== Trypanosoma brucei hypothetical protein, conserved (Tb927.11.11010) ==

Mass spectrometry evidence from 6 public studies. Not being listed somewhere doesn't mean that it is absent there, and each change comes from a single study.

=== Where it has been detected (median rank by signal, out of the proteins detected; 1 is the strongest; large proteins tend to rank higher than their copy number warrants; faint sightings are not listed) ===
• bloodstream form; rank 210 of 3900 (1 study)
• cultured cells; rank 280 of 3700 (4 studies, 190 to 410)

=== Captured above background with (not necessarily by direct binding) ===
• anti-GFP pull-downs from cryomilled Trypanosoma brucei cells | TbVPS23 pull-down vs untagged control pull-down | 2.3-fold (n=2)